PSMD7 Proteasome 26S subunit, non-ATPase 7 in Canis lupus

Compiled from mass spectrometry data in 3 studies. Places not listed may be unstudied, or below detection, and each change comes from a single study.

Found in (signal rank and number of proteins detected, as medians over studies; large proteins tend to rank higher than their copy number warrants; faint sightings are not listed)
endothelial colony-forming cells | #1000 of 7200 (1 study)
MDCK cells (Canis lupus familiaris with Influenza A virus) | #750 of 1300 (1 study)
SI-6 cells (Canis lupus familiaris with Influenza A virus) | #800 of 1300 (1 study)

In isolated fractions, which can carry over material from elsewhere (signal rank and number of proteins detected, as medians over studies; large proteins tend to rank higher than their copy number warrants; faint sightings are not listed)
ileum, mucus | #940 of 3100 (1 study)